# Human herpesvirus 1 NEC1 Nuclear egress protein 1

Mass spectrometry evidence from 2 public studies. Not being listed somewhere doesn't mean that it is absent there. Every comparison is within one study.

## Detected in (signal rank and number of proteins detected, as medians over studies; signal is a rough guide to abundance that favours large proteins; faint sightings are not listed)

• monocyte-derived mature dendritic cells (Homo sapiens with Human alphaherpesvirus 1); #1100 of 3900 (1 study)
• mature monocyte-derived dendritic cells (Homo sapiens with human herpesvirus 1); #1600 of 3800 (1 study)
• monocyte-derived mature dendritic cells (Homo sapiens with Human alphaherpesvirus 2); #1900 of 3900 (1 study)
• mature monocyte-derived dendritic cells (Homo sapiens with human herpesvirus 2); #2200 of 3800 (1 study)
• iPSC-derived neurons (Homo sapiens with Human alphaherpesvirus 1); #3400 of 8400 (1 study)

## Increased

• human iPSC-derived (KOLF2.1J) neurons differentiated for 21 days | HSV-1 (MOI 0.1, 5 days) vs mock infection | 29-fold (n=3)
• human iPSC-derived (KOLF2.1J) neurons differentiated for 21 days | HSV-1 (MOI 1, 5 days) vs mock infection | 35-fold (n=3)
• human iPSC-derived (KOLF2.1J) neurons differentiated for 21 days | HSV-1 (MOI 5, 5 days) vs mock infection | 30-fold (n=3)